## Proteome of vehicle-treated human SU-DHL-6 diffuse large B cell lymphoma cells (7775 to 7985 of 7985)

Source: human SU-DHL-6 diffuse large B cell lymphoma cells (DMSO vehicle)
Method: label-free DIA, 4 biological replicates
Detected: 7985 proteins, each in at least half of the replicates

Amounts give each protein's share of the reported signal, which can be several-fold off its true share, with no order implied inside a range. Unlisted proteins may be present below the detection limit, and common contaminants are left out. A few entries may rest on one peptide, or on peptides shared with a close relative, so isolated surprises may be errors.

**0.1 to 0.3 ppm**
Gene	Accession	Description
ADORA2A	P29274	Adenosine receptor A2a
AKR1C3	P42330	Aldo-keto reductase family 1 member C3
AMMECR1L	Q6DCA0	AMMECR1-like protein
ARID5A	Q03989	AT-rich interactive domain-containing protein 5A
ASB8	Q9H765	Ankyrin repeat and SOCS box protein 8
ASNSD1	Q9NWL6	Asparagine synthetase domain-containing protein 1
ASPHD2	Q6ICH7	Aspartate beta-hydroxylase domain-containing protein 2
ATF3	P18847	Cyclic AMP-dependent transcription factor ATF-3
BCDIN3D	Q7Z5W3	RNA 5'-monophosphate methyltransferase
BRWD1	Q9NSI6	Bromodomain and WD repeat-containing protein 1
BTBD9	Q96Q07	BTB/POZ domain-containing protein 9
C4orf33	Q8N1A6	UPF0462 protein C4orf33
CARD6	Q9BX69	Caspase recruitment domain-containing protein 6
CCHCR1	Q8TD31	Coiled-coil alpha-helical rod protein 1
CDC42SE2	Q9NRR3	CDC42 small effector protein 2
CEP20	Q96NB1	Centrosomal protein 20
CEP57L1	Q8IYX8	Centrosomal protein CEP57L1
CMC4	P56277	Cx9C motif-containing protein 4
CNK3/IPCEF1/IPCEF1	G9CGD6	CNK3/IPCEF1 fusion protein
COQ2	Q96H96	4-hydroxybenzoate polyprenyltransferase, mitochondrial
COX10	Q12887	Protoheme IX farnesyltransferase, mitochondrial
CYRIA	Q9H0Q0	CYFIP-related Rac1 interactor A
DALRD3	Q5D0E6	DALR anticodon-binding domain-containing protein 3
FABP6	P51161	Gastrotropin
FAM53B	Q14153	Protein FAM53B
FBXW5	Q969U6	F-box/WD repeat-containing protein 5
FEZ2	Q9UHY8	Fasciculation and elongation protein zeta-2
FOXM1	Q08050	Forkhead box protein M1
GALNT15	Q8N3T1	Polypeptide N-acetylgalactosaminyltransferase 15
GANC	Q8TET4	Neutral alpha-glucosidase C
GNAZ	P19086	Guanine nucleotide-binding protein G(z) subunit alpha
GPR146	Q96CH1	G-protein coupled receptor 146
GPSM3	Q9Y4H4	G-protein-signaling modulator 3
HDAC9	Q9UKV0	Histone deacetylase 9
HENMT1	Q5T8I9	Small RNA 2'-O-methyltransferase
HIVEP3	Q5T1R4	Transcription factor HIVEP3
HRH1	P35367	Histamine H1 receptor
IL4R	P24394	Interleukin-4 receptor subunit alpha
JAK2	O60674	Tyrosine-protein kinase JAK2
KLF2	Q9Y5W3	Krueppel-like factor 2
KLHL14	Q9P2G3	Kelch-like protein 14
KMT5B	Q4FZB7	Histone-lysine N-methyltransferase KMT5B
KSR1	Q8IVT5	Kinase suppressor of Ras 1
LEPROT	O15243	Leptin receptor gene-related protein
LEPROTL1	O95214	Leptin receptor overlapping transcript-like 1
MAML1	Q92585	Mastermind-like protein 1
MARK4	Q96L34	MAP/microtubule affinity-regulating kinase 4
MDM2	Q00987	E3 ubiquitin-protein ligase Mdm2
MED29	Q9NX70	Mediator of RNA polymerase II transcription subunit 29
METTL4	Q8N3J2	N(6)-adenine-specific methyltransferase METTL4
MISP	Q8IVT2	Mitotic interactor and substrate of PLK1
MKRN3	Q13064	E3 ubiquitin-protein ligase makorin-3
MOSPD1	Q9UJG1	Motile sperm domain-containing protein 1
MROH1	Q8NDA8	Maestro heat-like repeat-containing protein family member 1
MSANTD7	A0A1W2PQ72	Myb/SANT-like DNA-binding domain-containing protein 7
NDEL1	Q9GZM8	Nuclear distribution protein nudE-like 1
NDRG2	Q9UN36	Protein NDRG2
OGG1	O15527	N-glycosylase/DNA lyase
PAGE4	O60829	P antigen family member 4
PAQR3	Q6TCH7	Progestin and adipoQ receptor family member 3
PDIK1L	Q8N165	Serine/threonine-protein kinase PDIK1L
PGAP6	Q9HCN3	Post-GPI attachment to proteins factor 6
PIDD1	Q9HB75	p53-induced death domain-containing protein 1
PIEZO1	Q92508	Piezo-type mechanosensitive ion channel component 1
PLCD3	Q8N3E9	1-phosphatidylinositol 4,5-bisphosphate phosphodiesterase delta-3
PPP1R3E	Q9H7J1	Protein phosphatase 1 regulatory subunit 3E
PRDM2	Q13029	PR domain zinc finger protein 2
PYGL	P06737	Glycogen phosphorylase, liver form
RILP	Q96NA2	Rab-interacting lysosomal protein
RINL	Q6ZS11	Ras and Rab interactor-like protein
RNF19B	Q6ZMZ0	E3 ubiquitin-protein ligase RNF19B
RPP21	Q9H633	Ribonuclease P protein subunit p21
RTKN	Q9BST9	Rhotekin
RUSC2	Q8N2Y8	AP-4 complex accessory subunit RUSC2
SETD5	Q9C0A6	Histone-lysine N-methyltransferase SETD5
SKIL	P12757	Ski-like protein
SLC27A3	Q5K4L6	Long-chain fatty acid transport protein 3
SLC36A1	Q7Z2H8	Proton-coupled amino acid transporter 1
SPIDR	Q14159	DNA repair-scaffolding protein
SRRD	Q9UH36	SRR1-like protein
STARD4	Q96DR4	StAR-related lipid transfer protein 4
TAB3	Q8N5C8	TGF-beta-activated kinase 1 and MAP3K7-binding protein 3
TAFAZZIN	Q16635	Tafazzin
TEF	Q10587	Thyrotroph embryonic factor
TLE2	Q04725	Transducin-like enhancer protein 2
TLNRD1	Q9H1K6	Talin rod domain-containing protein 1
TMEM120A	Q9BXJ8	Transmembrane protein 120A
TMEM175	Q9BSA9	Endosomal/lysosomal proton channel TMEM175
TRIM44	Q96DX7	Tripartite motif-containing protein 44
TTC3	P53804	E3 ubiquitin-protein ligase TTC3
UCP2	P55851	Dicarboxylate carrier SLC25A8
UMAD1	C9J7I0	UBAP1-MVB12-associated (UMA)-domain containing protein 1
USP9Y	O00507	Ubiquitin carboxyl-terminal hydrolase 9Y
ZBTB14	O43829	Zinc finger and BTB domain-containing protein 14
ZBTB39	O15060	Zinc finger and BTB domain-containing protein 39
ZC3H6	P61129	Zinc finger CCCH domain-containing protein 6
ZFAND2B	Q8WV99	AN1-type zinc finger protein 2B
ZFPM1	Q8IX07	Zinc finger protein ZFPM1
ZNF358	Q9NW07	Zinc finger protein 358
ZNF395	Q9H8N7	Zinc finger protein 395
ZNRF3	Q9ULT6	E3 ubiquitin-protein ligase ZNRF3
ZRANB3	Q5FWF4	DNA annealing helicase and endonuclease ZRANB3
ZSCAN21	Q9Y5A6	Zinc finger and SCAN domain-containing protein 21
ZSCAN26	Q16670	Zinc finger and SCAN domain-containing protein 26
ZSCAN29	Q8IWY8	Zinc finger and SCAN domain-containing protein 29

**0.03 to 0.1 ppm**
Gene	Accession	Protein
ADAT1	Q9BUB4	tRNA-specific adenosine deaminase 1
AGRN	O00468	Agrin
AKIP1	Q9NQ31	A-kinase-interacting protein 1
ALKBH6	Q3KRA9	Probable RNA/DNA demethylase ALKBH6
ALPK1	Q96QP1	Alpha-protein kinase 1
ARHGAP42	A6NI28	Rho GTPase-activating protein 42
ATXN7L2	Q5T6C5	Ataxin-7-like protein 2
BCORL1	Q5H9F3	BCL-6 corepressor-like protein 1
BDP1	A6H8Y1	Transcription factor TFIIIB component B'' homolog
BEND5	Q7L4P6	BEN domain-containing protein 5
C6orf47	O95873	Uncharacterized protein C6orf47
CCDC126	Q96EE4	Coiled-coil domain-containing protein 126
CCDC71	Q8IV32	Coiled-coil domain-containing protein 71
CCNQ	Q8N1B3	Cyclin-Q
CDKN2D	P55273	Cyclin-dependent kinase 4 inhibitor D
CGRRF1	Q99675	Cell growth regulator with RING finger domain protein 1
ELK1	P19419	ETS domain-containing protein Elk-1
EME1	Q96AY2	Structure-specific endonuclease subunit EME1
FANCF	Q9NPI8	Fanconi anemia group F protein
FBXL17	Q9UF56	F-box/LRR-repeat protein 17
FBXO31	Q5XUX0	F-box only protein 31
FBXO6	Q9NRD1	F-box only protein 6
GMCL1	Q96IK5	Germ cell-less protein-like 1
GRAMD1B	Q3KR37	Protein Aster-B
GRK5	P34947	G protein-coupled receptor kinase 5
HELZ2	Q9BYK8	3'-5' exoribonuclease HELZ2
HERC3	Q15034	Probable E3 ubiquitin-protein ligase HERC3
HYLS1	Q96M11	Centriolar and ciliogenesis-associated protein HYLS1
IFI44	Q8TCB0	Interferon-induced protein 44
IFNAR2	P48551	Interferon alpha/beta receptor 2
IGHD	P01880	Immunoglobulin heavy constant delta
INPP5F	Q9Y2H2	Phosphatidylinositide phosphatase SAC2
ITPKC	Q96DU7	Inositol-trisphosphate 3-kinase C
JOSD1	Q15040	Josephin-1
KANK3	Q6NY19	KN motif and ankyrin repeat domain-containing protein 3
KLHL20	Q9Y2M5	Kelch-like protein 20
LBH	Q53QV2	Protein LBH
LCOR	Q96JN0	Ligand-dependent corepressor
LRP5	O75197	Low-density lipoprotein receptor-related protein 5
MAPDA	Q6DHV7	N6-Methyl-AMP deaminase
MEGF8	Q7Z7M0	Multiple epidermal growth factor-like domains protein 8
MFSD8	Q8NHS3	Major facilitator superfamily domain-containing protein 8
MFSD9	Q8NBP5	Major facilitator superfamily domain-containing protein 9
MIGA2	Q7L4E1	Mitoguardin 2
MIIP	Q5JXC2	Migration and invasion-inhibitory protein
MKNK2	Q9HBH9	MAP kinase-interacting serine/threonine-protein kinase 2
MT-ND3	P03897	NADH-ubiquinone oxidoreductase chain 3
N4BP2L1	Q5TBK1	NEDD4-binding protein 2-like 1
NDST1	P52848	Bifunctional heparan sulfate N-deacetylase/N-sulfotransferase 1
NEK2	P51955	Serine/threonine-protein kinase Nek2
PANK1	Q8TE04	Pantothenate kinase 1
PBX3	P40426	Pre-B-cell leukemia transcription factor 3
PIK3IP1	Q96FE7	Phosphoinositide-3-kinase-interacting protein 1
PPP1R13B	Q96KQ4	Apoptosis-stimulating of p53 protein 1
PPP1R16A	Q96I34	Protein phosphatase 1 regulatory subunit 16A
PPP1R35	Q8TAP8	Protein phosphatase 1 regulatory subunit 35
REV3L	O60673	DNA polymerase zeta catalytic subunit
SCLT1	Q96NL6	Sodium channel and clathrin linker 1
SELENOW	P63302	Selenoprotein W
SERPING1	P05155	Plasma protease C1 inhibitor
SGSM3	Q96HU1	Small G protein signaling modulator 3
SLC25A43	Q8WUT9	Solute carrier family 25 member 43
SLC6A9	P48067	Sodium- and chloride-dependent glycine transporter 1
SLC9B2	Q86UD5	Sodium/hydrogen exchanger 9B2
SNAPC3	Q92966	snRNA-activating protein complex subunit 3
SRGAP3	O43295	SLIT-ROBO Rho GTPase-activating protein 3
SSH1	Q8WYL5	Protein phosphatase Slingshot homolog 1
ST3GAL5	Q9UNP4	Lactosylceramide alpha-2,3-sialyltransferase
STARD13	Q9Y3M8	StAR-related lipid transfer protein 13
STN1	Q9H668	CST complex subunit STN1
STXBP4	Q6ZWJ1	Syntaxin-binding protein 4
TAF4B	Q92750	Transcription initiation factor TFIID subunit 4B
TCEA2	Q15560	Transcription elongation factor A protein 2
TMEM143	Q96AN5	Transmembrane protein 143
TMEM50B	P56557	Transmembrane protein 50B
TRIM37	O94972	E3 ubiquitin-protein ligase TRIM37
TSC22D1	Q15714	TSC22 domain family protein 1
UBE2E3	Q969T4	Ubiquitin-conjugating enzyme E2 E3
UCHL1	P09936	Ubiquitin carboxyl-terminal hydrolase isozyme L1
ZBTB44	Q8NCP5	Zinc finger and BTB domain-containing protein 44
ZBTB5	O15062	Zinc finger and BTB domain-containing protein 5
ZDHHC12	Q96GR4	Palmitoyltransferase ZDHHC12
ZEB1	P37275	Zinc finger E-box-binding homeobox 1
ZMYM6	O95789	Zinc finger MYM-type protein 6
ZNF16	P17020	Zinc finger protein 16
ZNF420	Q8TAQ5	Zinc finger protein 420
ZNF45	Q02386	Zinc finger protein 45
ZNF597	Q96LX8	Zinc finger protein 597
ZNF627	Q7L945	Zinc finger protein 627
ZNF813	Q6ZN06	Zinc finger protein 813
ZSCAN5B	A6NJL1	Zinc finger and SCAN domain-containing protein 5B

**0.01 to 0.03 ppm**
Symbol	Accession	Name
ASAP3	Q8TDY4	Arf-GAP with SH3 domain, ANK repeat and PH domain-containing protein 3
ODC1	P11926	Ornithine decarboxylase
PLEKHA1	Q9HB21	Pleckstrin homology domain-containing family A member 1
PPP1R37	O75864	Protein phosphatase 1 regulatory subunit 37
SEC61A2	Q9H9S3	Protein transport protein Sec61 subunit alpha isoform 2
SLC25A53	Q5H9E4	Solute carrier family 25 member 53
SPTLC3	Q9NUV7	Serine palmitoyltransferase 3
ST3GAL2	Q16842	CMP-N-acetylneuraminate-beta-galactosamide-alpha-2,3-sialyltransferase 2
ZFAT	Q9P243	Zinc finger protein ZFAT
ZNF696	Q9H7X3	Zinc finger protein 696
ZXDA/ZXDB	P98168	Zinc finger X-linked protein ZXDA

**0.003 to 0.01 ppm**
Gene name	Accession	Protein
GLI4	P10075	Zinc finger protein GLI4
INIP	Q9NRY2	SOSS complex subunit C
KIAA1191	Q96A73	Putative monooxygenase p33MONOX
PPP1R15B	Q5SWA1	Protein phosphatase 1 regulatory subunit 15B